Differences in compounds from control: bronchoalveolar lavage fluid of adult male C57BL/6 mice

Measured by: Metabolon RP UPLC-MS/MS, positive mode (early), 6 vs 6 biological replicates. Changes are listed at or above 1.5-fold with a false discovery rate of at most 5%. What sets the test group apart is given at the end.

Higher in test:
{"metabolite": "1-Methylhistidine", "factor": "3.9-fold", "replicates_agreeing": "6/6"}
{"metabolite": "Cystine", "factor": "3.6-fold", "replicates_agreeing": "6/6"}
{"metabolite": "ADMA or SDMA", "factor": "3-fold", "replicates_agreeing": "6/6"}
{"metabolite": "Tryptophan", "factor": "2.3-fold", "replicates_agreeing": "6/6"}
{"metabolite": "Fructosyllysine", "factor": "2.2-fold", "replicates_agreeing": "6/6"}
{"metabolite": "Ornithine", "factor": "1.9-fold", "replicates_agreeing": "6/6"}
{"metabolite": "Asparagine", "factor": "1.8-fold", "replicates_agreeing": "6/6"}
{"metabolite": "N6,N6,N6-Trimethyllysine", "factor": "1.8-fold", "replicates_agreeing": "6/6"}
{"metabolite": "N-Acetylhistidine", "factor": "1.7-fold", "replicates_agreeing": "6/6"}
{"metabolite": "Pipecolic acid", "factor": "1.7-fold", "replicates_agreeing": "6/6"}
{"metabolite": "Lysine", "factor": "1.7-fold", "replicates_agreeing": "6/6"}
{"metabolite": "Proline", "factor": "1.6-fold", "replicates_agreeing": "5/6"}
{"metabolite": "Deoxycytidine", "factor": "1.6-fold", "replicates_agreeing": "6/6"}
{"metabolite": "Arginine", "factor": "1.6-fold", "replicates_agreeing": "6/6"}
{"metabolite": "N6-Methyllysine", "factor": "1.6-fold", "replicates_agreeing": "6/6"}

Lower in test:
{"molecule": "AMP", "factor": "30-fold", "replicates_agreeing": "5/5"}
{"molecule": "Spermine", "factor": "4.6-fold", "replicates_agreeing": "3/3"}
{"molecule": "Adenosine", "factor": "4.5-fold", "replicates_agreeing": "6/6"}
{"molecule": "CAR 5:0", "factor": "4.1-fold", "replicates_agreeing": "6/6"}
{"molecule": "Trimethylamine N-oxide", "factor": "4-fold", "replicates_agreeing": "6/6"}
{"molecule": "Spermidine", "factor": "4-fold", "replicates_agreeing": "6/6"}
{"molecule": "Ascorbic acid", "factor": "3.5-fold", "replicates_agreeing": "6/6"}
{"molecule": "CMP", "factor": "3.5-fold", "replicates_agreeing": "5/5"}
{"molecule": "3-Ureidopropionic acid", "factor": "3.4-fold", "replicates_agreeing": "6/6"}
{"molecule": "Guanosine", "factor": "3.4-fold", "replicates_agreeing": "6/6"}

What differed: bleomycin (2 weeks) vs saline. Two weeks after intratracheal bleomycin, the mouse lung is moving from inflammatory injury into active fibrosis. Male C57BL/6 mice received bleomycin or saline, and their cell-free bronchoalveolar lavage fluid was profiled for polar metabolites.

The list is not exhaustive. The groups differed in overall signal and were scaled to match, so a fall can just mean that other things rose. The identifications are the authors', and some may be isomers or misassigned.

Amino acids, including ornithine, proline, lysine and arginine, are higher after bleomycin, with 1-methylhistidine and cystine rising most. AMP drops most steeply, while spermine, spermidine, adenosine, guanosine and ascorbate are also lower.